**Casein kinase I isoform gamma-1 (Csnk1g1), Rattus norvegicus**

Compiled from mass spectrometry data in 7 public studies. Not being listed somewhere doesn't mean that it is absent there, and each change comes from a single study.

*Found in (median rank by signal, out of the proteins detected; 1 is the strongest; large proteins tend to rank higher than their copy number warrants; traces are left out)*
- bone marrow mesenchymal stromal cells — no. 1700 of 7300 (1 study)
- kidney — no. 2300 of 5100 (1 study)
- medial prefrontal cortex — no. 2600 of 4500 (1 study)
- hippocampus — no. 3700 of 8500 (2 studies, 2400 to 5000)
- cardiomyocytes — no. 3000 of 5500 (1 study)
- nucleus accumbens — no. 3000 of 4600 (1 study)
- INS-1E cells — no. 4700 of 10000 (1 study)

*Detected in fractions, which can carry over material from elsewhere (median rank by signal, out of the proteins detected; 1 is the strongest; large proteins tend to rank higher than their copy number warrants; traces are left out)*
- INS-1E cells, nucleus — no. 2000 of 9300 (1 study)

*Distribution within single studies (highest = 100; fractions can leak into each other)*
- kidney 100, testis 7
- fractions of INS-1E cells: nucleus 100, membranes 36, whole 20, cytoplasm 5

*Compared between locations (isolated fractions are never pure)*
- cytoplasm vs total lysate — Rattus norvegicus INS-1E cells — 6.7x lower (n=3)
- nucleus vs total lysate — Rattus norvegicus INS-1E cells — 4.5x higher (n=3)
- testis vs kidney — Rattus norvegicus — 14x lower (n=4)